**Chlorocebus sabaeus APPL1 Adaptor protein, phosphotyrosine interacting with PH domain and leucine zipper 1 [A0A0D9RK09]**

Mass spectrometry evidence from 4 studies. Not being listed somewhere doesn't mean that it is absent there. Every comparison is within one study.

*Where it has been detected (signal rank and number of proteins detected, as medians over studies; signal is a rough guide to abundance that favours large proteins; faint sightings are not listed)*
Vero E6 cells (Chlorocebus sabaeus with Severe acute respiratory syndrome coronavirus 2): no. 1200 of 4400 (3 studies, 1200 to 2000)
Vero E6 cells: no. 1600 of 5100 (2 studies, 1400 to 1700)
COS-7 cells: no. 3800 of 7900 (1 study)